== B3KN49, cDNA FLJ13562 fis, clone PLACE1008080, highly similar to Homo sapiens hexamethylene bis-acetamide inducible 1 (HEXIM1), mRNA, Homo sapiens ==

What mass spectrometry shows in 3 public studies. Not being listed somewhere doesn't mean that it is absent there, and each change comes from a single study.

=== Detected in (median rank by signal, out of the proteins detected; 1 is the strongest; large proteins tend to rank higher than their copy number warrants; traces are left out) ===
* T24 cells: #2100 of 5700 (1 study)
* THP-1 cells: #3200 of 4800 (1 study)
* T2 cells: #3200 of 4700 (1 study)